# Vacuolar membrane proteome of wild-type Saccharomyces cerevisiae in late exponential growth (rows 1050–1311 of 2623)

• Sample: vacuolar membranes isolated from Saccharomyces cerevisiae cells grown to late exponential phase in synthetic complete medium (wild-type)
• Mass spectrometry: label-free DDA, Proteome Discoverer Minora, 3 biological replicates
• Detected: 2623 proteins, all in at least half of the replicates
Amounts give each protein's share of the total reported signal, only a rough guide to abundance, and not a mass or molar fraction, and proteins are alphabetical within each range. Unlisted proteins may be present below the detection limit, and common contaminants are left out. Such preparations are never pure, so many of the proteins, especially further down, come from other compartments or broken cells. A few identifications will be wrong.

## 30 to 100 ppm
• ACH1 (Acetyl-CoA hydrolase) — known location: cytoplasm
• ADE3 (C-1-tetrahydrofolate synthase, cytoplasmic) — known location: cytoplasm and nucleus
• AFG1 (Protein AFG1)
• AIM14 (Probable metalloreductase AIM14) — known location: membrane
• AIM19 (Altered inheritance of mitochondria protein 19, mitochondrial) — known location: mitochondrion
• AIM25 (Altered inheritance rate of mitochondria protein 25) — known location: mitochondrion
• AIM39 (Altered inheritance of mitochondria protein 39, mitochondrial) — known location: mitochondrion
• ALG3 (Dol-P-Man:Man(5)GlcNAc(2)-PP-Dol alpha-1,3-mannosyltransferase) — known location: endoplasmic reticulum
• ALT1 (Alanine aminotransferase, mitochondrial) — known location: mitochondrion
• APQ12 (Nuclear membrane organization protein APQ12) — known location: nucleus and endoplasmic reticulum
• AQR1 (Probable transporter AQR1) — known location: membrane
• ARG5,6 (Protein ARG5,6, mitochondrial) — known location: mitochondrion
• ASG7 (Protein ASG7) — known location: endomembrane system
• ASI1 (ERAD-associated E3 ubiquitin-protein ligase ASI1) — known location: nucleus
• ASK10 (Activator of SKN7 protein 10) — known location: cytoplasm
• ATF1 (Alcohol O-acetyltransferase 1) — known location: lipid droplet and endoplasmic reticulum
• ATG21 (Autophagy-related protein 21) — known location: cytoplasm and vacuole
• ATG33 (Autophagy-related protein 33) — known location: mitochondrion
• ATG40 (Autophagy-related protein 40) — known location: endoplasmic reticulum and preautophagosomal structure membrane
• ATH1 (Periplasmic acid trehalase ATH1) — known location: membrane and vacuole
• ATP5 (ATP synthase subunit 5, mitochondrial) — known location: mitochondrion
• ATP6 (ATP synthase subunit a) — known location: mitochondrion
• AXL2 (Axial budding pattern protein 2) — known location: cell membrane
• BCS1 (Mitochondrial chaperone BCS1) — known location: mitochondrion
• BMS1 (Ribosome biogenesis protein BMS1) — known location: cytoplasm and nucleus
• BRL1 (Nucleus export protein BRL1) — known location: nucleus
• BST1 (GPI inositol-deacylase) — known location: endoplasmic reticulum
• BUL2 (Ubiquitin ligase-binding protein BUL2) — known location: cytoplasm
• CAT2 (Carnitine O-acetyltransferase, mitochondrial) — known location: mitochondrion and peroxisome
• CCH1 (Calcium-channel protein CCH1) — known location: cell membrane
• CCT3 (T-complex protein 1 subunit gamma) — known location: cytoplasm
• CDC11 (Cell division control protein 11) — known location: membrane and bud neck
• CDC12 (Cell division control protein 12) — known location: membrane and bud neck
• CDC28 (Cyclin-dependent kinase 1)
• CDC39 (General negative regulator of transcription subunit 1) — known location: cytoplasm and nucleus
• CDC60 (Leucine--tRNA ligase, cytoplasmic) — known location: cytoplasm
• CIS3 (Cell wall mannoprotein CIS3) — known location: secreted and cell wall
• CLU1 (Clustered mitochondria protein 1) — known location: cytoplasm
• COA1 (Cytochrome c oxidase assembly factor 1) — known location: mitochondrion
• COQ11 (MIOREX complex component 2) — known location: mitochondrion
• COQ2 (4-hydroxybenzoate polyprenyltransferase, mitochondrial) — known location: mitochondrion
• COQ5 (2-methoxy-6-polyprenyl-1,4-benzoquinol methylase, mitochondrial) — known location: mitochondrion
• COQ8 (Atypical kinase COQ8, mitochondrial) — known location: mitochondrion
• COX1 (Cytochrome c oxidase subunit 1) — known location: mitochondrion
• COX5A (Cytochrome c oxidase subunit 5A, mitochondrial) — known location: mitochondrion
• CSG2 (Mannosyl phosphorylinositol ceramide synthase regulatory protein CSG2) — known location: endoplasmic reticulum
• CTP1 (Tricarboxylate transport protein) — known location: mitochondrion
• CYC3 (Holocytochrome-c synthase) — known location: mitochondrion
• CYC8 (General transcriptional corepressor CYC8) — known location: nucleus
• CYS4 (Cystathionine beta-synthase)
• DHH1 (ATP-dependent RNA helicase DHH1) — known location: cytoplasm and p-body
• DSC2 (DSC E3 ubiquitin ligase complex subunit 2) — known location: membrane
• DUG1 (Cys-Gly metallodipeptidase DUG1) — known location: cytoplasm and mitochondrion
• DYN1 (Dynein heavy chain, cytoplasmic) — known location: cytoplasm and cytoskeleton
• DYS1 (Deoxyhypusine synthase)
• EAR1 (Protein EAR1) — known location: endosome membrane and vacuole
• ECM38 (Glutathione hydrolase proenzyme) — known location: vacuole
• EFB1 (Elongation factor 1-beta)
• EMC6 (ER membrane protein complex subunit 6) — known location: endoplasmic reticulum
• ENB1 (Siderophore iron transporter ENB1) — known location: endosome membrane
• ENV10 (SRP-independent targeting protein 2) — known location: endoplasmic reticulum
• ERP5 (Protein ERP5) — known location: endoplasmic reticulum
• ERP6 (Protein ERP6) — known location: endoplasmic reticulum
• ERV2 (FAD-linked sulfhydryl oxidase ERV2) — known location: endoplasmic reticulum
• ETT1 (Enhancer of translation termination 1) — known location: nucleus
• EUG1 (Protein disulfide-isomerase EUG1) — known location: endoplasmic reticulum
• FAR10 (Factor arrest protein 10) — known location: membrane
• FIS1 (Mitochondrial fission 1 protein) — known location: mitochondrion
• FRD1 (Fumarate reductase 1) — known location: cytoplasm
• FUN14 (Protein FUN14) — known location: membrane
• GAR1 (H/ACA ribonucleoprotein complex subunit GAR1) — known location: nucleus and nucleolus
• GCD2 (Translation initiation factor eIF2B subunit delta) — known location: cytoplasm and cytosol
• GCD7 (Translation initiation factor eIF2B subunit beta) — known location: cytoplasm and cytosol
• GCV1 (Aminomethyltransferase, mitochondrial) — known location: mitochondrion
• GDH1 (NADP-specific glutamate dehydrogenase 1)
• GEM1 (Mitochondrial Rho GTPase 1) — known location: mitochondrion
• GEP7 (Genetic interactor of prohibitin 7, mitochondrial) — known location: mitochondrion
• GET4 (Golgi to ER traffic protein 4) — known location: cytoplasm
• GFA1 (Glutamine--fructose-6-phosphate aminotransferase [isomerizing])
• GIC2 (GTPase-interacting component 2) — known location: bud neck and bud tip
• GLR1 (Glutathione reductase) — known location: cytoplasm and nucleus
• GLY1 (Low specificity L-threonine aldolase)
• GPD1 (Glycerol-3-phosphate dehydrogenase [NAD(+)] 1) — known location: cytoplasm and peroxisome
• GRX6 (Monothiol glutaredoxin-6) — known location: vacuole
• GTB1 (Glucosidase 2 subunit beta) — known location: endoplasmic reticulum
• GUS1 (Glutamate--tRNA ligase, cytoplasmic) — known location: cytoplasm and mitochondrion
• GUT2 (Glycerol-3-phosphate dehydrogenase, mitochondrial) — known location: mitochondrion
• GYP8 (GTPase-activating protein GYP8)
• HAS1 (ATP-dependent RNA helicase HAS1) — known location: nucleus and nucleolus
• HOS3 (Histone deacetylase HOS3) — known location: nucleus
• HRD1 (ERAD-associated E3 ubiquitin-protein ligase HRD1) — known location: endoplasmic reticulum
• HSL7 (Protein arginine N-methyltransferase HSL7) — known location: bud neck
• HSP42 (Heat shock protein 42)
• HTZ1 (Histone H2A.Z) — known location: nucleus and chromosome
• HXK1 (Hexokinase-1)
• HXK2 (Hexokinase-2)
• IMG1 (Large ribosomal subunit protein bL19m) — known location: mitochondrion
• IMP4 (U3 small nucleolar ribonucleoprotein protein IMP4) — known location: nucleus and nucleolus
• INA17 (Inner membrane assembly complex subunit 17) — known location: mitochondrion
• INO1 (Inositol-3-phosphate synthase) — known location: cytoplasm
• ISD11 (Protein ISD11) — known location: mitochondrion
• IVY1 (Protein IVY1) — known location: vacuole
• IZH2 (ADIPOR-like receptor IZH2) — known location: membrane
• KEI1 (Inositol phosphorylceramide synthase regulatory subunit KEI1) — known location: Golgi
• KEX2 (Kexin) — known location: Golgi
• LAM5 (Membrane-anchored lipid-binding protein LAM5) — known location: endoplasmic reticulum
• LAM6 (Membrane-anchored lipid-binding protein LAM6) — known location: endoplasmic reticulum
• LCL3 (Probable endonuclease LCL3) — known location: mitochondrion and membrane
• LDO16 (Lipid droplet organization protein LDO16) — known location: endoplasmic reticulum and lipid droplet
• LHS1 (Heat shock protein 70 homolog LHS1) — known location: endoplasmic reticulum
• LIA1 (Deoxyhypusine hydroxylase) — known location: cytoplasm and nucleus
• LRG1 (Rho-GTPase-activating protein LRG1) — known location: cytoplasm and bud
• LST8 (Target of rapamycin complex subunit LST8) — known location: cell membrane and vacuole
• LYP1 (Lysine-specific permease) — known location: membrane
• LYS1 (Saccharopine dehydrogenase [NAD(+), L-lysine-forming]) — known location: peroxisome
• MAK5 (ATP-dependent RNA helicase MAK5) — known location: nucleus and nucleolus
• MCM3 (DNA replication licensing factor MCM3) — known location: nucleus
• MCP2 (ABC1 family protein MCP2) — known location: mitochondrion
• MDM10 (Mitochondrial distribution and morphology protein 10) — known location: mitochondrion
• MGM1 (Dynamin-like GTPase MGM1, mitochondrial) — known location: mitochondrion
• MGM101 (Mitochondrial genome maintenance protein MGM101) — known location: mitochondrion
• MHP1 (MAP-homologous protein 1) — known location: cytoplasm and cytoskeleton
• MKC7 (Aspartic proteinase MKC7) — known location: cell membrane
• MLP2 (Protein MLP2) — known location: nucleus and cytoplasm
• MMT1 (Mitochondrial metal transporter 1) — known location: mitochondrion
• MMT2 (Mitochondrial metal transporter 2) — known location: mitochondrion
• MPD1 (Protein disulfide-isomerase MPD1) — known location: endoplasmic reticulum
• MPS2 (Monopolar spindle protein 2) — known location: nucleus and cytoplasm
• MRH4 (ATP-dependent RNA helicase MRH4, mitochondrial) — known location: mitochondrion
• MRN1 (RNA-binding protein MRN1) — known location: cytoplasm
• MRPL1 (Large ribosomal subunit protein uL1m) — known location: mitochondrion
• MRPL17 (Large ribosomal subunit protein mL46) — known location: mitochondrion
• MRPL22 (Large ribosomal subunit protein uL22m) — known location: mitochondrion
• MRPL28 (Large ribosomal subunit protein mL40) — known location: mitochondrion
• MRPL3 (Large ribosomal subunit protein mL44) — known location: mitochondrion
• MRPL40 (Large ribosomal subunit protein uL24m) — known location: mitochondrion
• MRPS16 (Small ribosomal subunit protein bS16m) — known location: mitochondrion
• MRPS17 (Small ribosomal subunit protein uS17m) — known location: mitochondrion
• MRPS28 (Small ribosomal subunit protein uS15m) — known location: mitochondrion
• MSH2 (DNA mismatch repair protein MSH2) — known location: nucleus
• MSK1 (Lysine--tRNA ligase, mitochondrial) — known location: mitochondrion
• MSS51 (Protein MSS51, mitochondrial) — known location: mitochondrion
• MST1 (Threonine--tRNA ligase, mitochondrial) — known location: mitochondrion
• MST28 (Multicopy suppressor of SEC21 protein 28) — known location: endoplasmic reticulum and Golgi
• NAM7 (ATP-dependent helicase NAM7) — known location: cytoplasm
• NFS1 (Cysteine desulfurase, mitochondrial) — known location: mitochondrion
• NFU1 (NifU-like protein, mitochondrial) — known location: mitochondrion
• NIP7 (60S ribosome subunit biogenesis protein NIP7) — known location: cytoplasm and nucleus
• NOP4 (Nucleolar protein 4) — known location: nucleus and nucleolus
• NOP7 (Pescadillo homolog) — known location: nucleus and nucleolus
• NPP1 (Ectonucleotide pyrophosphatase/phosphodiesterase 1) — known location: membrane
• NPR2 (Nitrogen permease regulator 2) — known location: vacuole
• NSR1 (Nuclear localization sequence-binding protein) — known location: nucleus and nucleolus
• NUP57 (Nucleoporin NUP57) — known location: nucleus and nuclear pore complex
• NVJ1 (Nucleus-vacuole junction protein 1) — known location: nucleus
• OPY2 (Protein OPY2) — known location: cell membrane and vacuole
• OSH6 (Oxysterol-binding protein homolog 6) — known location: cytoplasm and cell membrane
• PER33 (Pore and endoplasmic reticulum protein of 33 kDa) — known location: endoplasmic reticulum and nucleus
• PEX1 (Peroxisomal ATPase PEX1) — known location: cytoplasm and cytosol
• PEX12 (Peroxisome assembly protein 12) — known location: peroxisome
• PEX22 (Peroxisome assembly protein 22) — known location: peroxisome
• PEX31 (Peroxisomal membrane protein PEX31) — known location: peroxisome
• PFK2 (ATP-dependent 6-phosphofructokinase subunit beta) — known location: cytoplasm and mitochondrion
• PIB2 (Glutamine sensor PIB2) — known location: vacuole
• PMT5 (Dolichyl-phosphate-mannose--protein mannosyltransferase 5) — known location: endoplasmic reticulum
• POL1 (DNA polymerase alpha catalytic subunit A) — known location: nucleus
• PSA1 (Mannose-1-phosphate guanyltransferase) — known location: cytoplasm
• PUP2 (Proteasome subunit alpha type-5) — known location: cytoplasm and nucleus
• PUT2 (Delta-1-pyrroline-5-carboxylate dehydrogenase, mitochondrial) — known location: mitochondrion
• QCR10 (Cytochrome b-c1 complex subunit 10, mitochondrial) — known location: mitochondrion
• QDR3 (Quinidine resistance protein 3) — known location: cell membrane
• RBG2 (Ribosome-interacting GTPase 2) — known location: cytoplasm
• RCR1 (Protein RCR1) — known location: endoplasmic reticulum
• RFA2 (Replication factor A protein 2) — known location: nucleus
• RFC1 (Replication factor C subunit 1) — known location: nucleus
• RFC2 (Replication factor C subunit 2) — known location: nucleus
• RFC3 (Replication factor C subunit 3) — known location: nucleus
• RLI1 (Translation initiation factor RLI1) — known location: cytoplasm and nucleus
• RLP24 (Ribosome biogenesis protein RLP24) — known location: cytoplasm and nucleus
• RLP7 (Ribosome biogenesis protein RLP7) — known location: nucleus and nucleolus
• RML2 (Large ribosomal subunit protein uL2m) — known location: mitochondrion
• RPL17B (Large ribosomal subunit protein uL22B) — known location: cytoplasm
• RPL38 (Large ribosomal subunit protein eL38) — known location: cytoplasm
• RPL42A (Large ribosomal subunit protein eL42A) — known location: cytoplasm
• RPL5 (Large ribosomal subunit protein uL18) — known location: cytoplasm and nucleus
• RPL6A (Large ribosomal subunit protein eL6A) — known location: cytoplasm
• RPM2 (Ribonuclease P protein component, mitochondrial) — known location: mitochondrion
• RPS12 (Small ribosomal subunit protein eS12) — known location: cytoplasm
• RPS15 (Small ribosomal subunit protein uS19) — known location: cytoplasm
• RPS20 (Small ribosomal subunit protein uS10) — known location: cytoplasm
• RPS25A (Small ribosomal subunit protein eS25A) — known location: cytoplasm
• RPS29A (Small ribosomal subunit protein uS14A) — known location: cytoplasm
• RPT1 (26S proteasome regulatory subunit 7 homolog) — known location: cytoplasm and nucleus
• RRT8 (Outer spore wall protein RRT8) — known location: prospore membrane and lipid droplet
• RSM23 (Small ribosomal subunit protein mS29) — known location: mitochondrion
• RSM7 (Small ribosomal subunit protein uS7m) — known location: mitochondrion
• RSR1 (Ras-related protein RSR1) — known location: cell membrane
• RTC1 (Restriction of telomere capping protein 1) — known location: vacuole
• SAM35 (Sorting assembly machinery 35 kDa subunit) — known location: mitochondrion
• SAM37 (Sorting assembly machinery 37 kDa subunit) — known location: mitochondrion
• SCL1 (Proteasome subunit alpha type-1) — known location: cytoplasm and nucleus
• SDA1 (Protein SDA1) — known location: nucleus and nucleolus
• SED5 (Integral membrane protein SED5) — known location: membrane and Golgi
• SEI1 (Seipin) — known location: endoplasmic reticulum
• SER1 (Phosphoserine aminotransferase)
• SHS1 (Seventh homolog of septin 1) — known location: membrane and bud neck
• SIM1 (Probable secreted beta-glucosidase SIM1) — known location: secreted and cell wall
• SMC1 (Structural maintenance of chromosomes protein 1) — known location: nucleus and chromosome
• SNF7 (Vacuolar-sorting protein SNF7) — known location: cytoplasm and endosome membrane
• SOD1 (Superoxide dismutase [Cu-Zn]) — known location: cytoplasm and mitochondrion
• SPN1 (Transcription factor SPN1) — known location: nucleus
• SPS19 (Peroxisomal 2,4-dienoyl-CoA reductase SPS19 [(3E)-enoyl-CoA-producing]) — known location: peroxisome
• SRF1 (Regulator of phospholipase D SRF1) — known location: membrane
• SSA1 (Heat shock protein SSA1) — known location: cytoplasm and secreted
• SSB1 (Ribosome-associated molecular chaperone SSB1) — known location: cytoplasm
• SST2 (Protein SST2)
• SSU1 (Sulfite efflux pump SSU1) — known location: cell membrane
• STE13 (Dipeptidyl aminopeptidase A) — known location: vacuole
• THS1 (Threonine--tRNA ligase, cytoplasmic) — known location: cytoplasm
• TIF34 (Eukaryotic translation initiation factor 3 subunit I) — known location: cytoplasm
• TIM22 (Mitochondrial import inner membrane translocase subunit TIM22) — known location: mitochondrion
• TLG1 (t-SNARE affecting a late Golgi compartment protein 1) — known location: Golgi and early endosome membrane
• TLG2 (t-SNARE affecting a late Golgi compartment protein 2) — known location: Golgi and endosome membrane
• TMA19 (Translationally-controlled tumor protein homolog) — known location: cytoplasm and cytoskeleton
• TOF1 (Topoisomerase 1-associated factor 1) — known location: nucleus
• TOM6 (Mitochondrial import receptor subunit TOM6) — known location: mitochondrion
• TOS1 (Probable circularly permuted 1,3-beta-glucanase TOS1) — known location: secreted and cell wall
• TOS7 (Uncharacterized membrane protein TOS7) — known location: vacuole and cell membrane
• TRP5 (Tryptophan synthase)
• TVP23 (Golgi apparatus membrane protein TVP23) — known location: Golgi
• TY1B-MR1 (Transposon Ty1-MR1 Gag-Pol polyprotein) — known location: cytoplasm and nucleus
• TY2B-C (Transposon Ty2-C Gag-Pol polyprotein) — known location: cytoplasm and nucleus
• UBA1 (Ubiquitin-activating enzyme E1 1) — known location: cytoplasm and nucleus
• UBP16 (Ubiquitin carboxyl-terminal hydrolase 16)
• UBP3 (Ubiquitin carboxyl-terminal hydrolase 3)
• UFE1 (Syntaxin UFE1) — known location: endoplasmic reticulum
• UGO1 (Mitochondrial fusion and transport protein UGO1) — known location: mitochondrion
• URA5 (Orotate phosphoribosyltransferase 1)
• URB1 (Nucleolar pre-ribosomal-associated protein 1) — known location: nucleus and nucleolus
• UTP10 (U3 small nucleolar RNA-associated protein 10) — known location: nucleus and nucleolus
• UTP22 (U3 small nucleolar RNA-associated protein 22) — known location: nucleus and nucleolus
• VHT1 (Vitamin H transporter) — known location: cell membrane
• VMA10 (V-type proton ATPase subunit G) — known location: vacuole
• VPS38 (Vacuolar protein sorting-associated protein 38) — known location: Golgi and endosome membrane
• VPS8 (Vacuolar protein sorting-associated protein 8) — known location: Golgi
• XDJ1 (DnaJ protein homolog XDJ1) — known location: mitochondrion
• YBR126W-A (Uncharacterized protein YBR126W-A) — known location: endoplasmic reticulum and membrane
• YDL012C (Lipid-anchored protein YDL012C) — known location: cell membrane
• YDR387C (Probable metabolite transport protein YDR387C) — known location: membrane
• YHC3 (Protein BTN1) — known location: vacuole
• YHR020W (Putative proline--tRNA ligase YHR020W)
• YIL108W (Putative zinc metalloproteinase YIL108W) — known location: cytoplasm
• YJL132W (Uncharacterized protein YJL132W) — known location: membrane
• YJL163C (Uncharacterized membrane protein YJL163C) — known location: membrane
• YJR015W (Uncharacterized endoplasmic reticulum membrane protein YJR015W) — known location: endoplasmic reticulum
• YJR085C (TMEM14 protein homolog YJR085C) — known location: mitochondrion and membrane
• YNL208W (Uncharacterized protein YNL208W) — known location: mitochondrion
• YOR131C (Uncharacterized hydrolase YOR131C) — known location: cytoplasm and nucleus
• YPK3 (Serine/threonine-protein kinase YPK3) — known location: cytoplasm
• YPL109C (ABC1 family protein YPL109C, mitochondrial) — known location: mitochondrion
• YPS7 (Aspartic proteinase yapsin-7) — known location: cytoplasm and endoplasmic reticulum
• ZTA1 (Probable quinone oxidoreductase)